== Non-histone chromosomal protein HMG-17 (HMGN2), Bos taurus ==

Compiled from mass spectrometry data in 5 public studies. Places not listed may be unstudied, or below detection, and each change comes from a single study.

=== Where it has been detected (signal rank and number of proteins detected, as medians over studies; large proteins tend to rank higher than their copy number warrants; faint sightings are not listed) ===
milk somatic cells	rank 250 of 1500 (1 study)
endometrial epithelial cells	rank 340 of 1700 (1 study)
cumulus cells	rank 610 of 2100 (1 study)
anterior pituitary	rank 1100 of 3800 (1 study)
MDBK cells (Bos taurus with Caprine alphaherpesvirus 1)	rank 2100 of 3100 (1 study)
MDBK cells	rank 2200 of 3100 (1 study)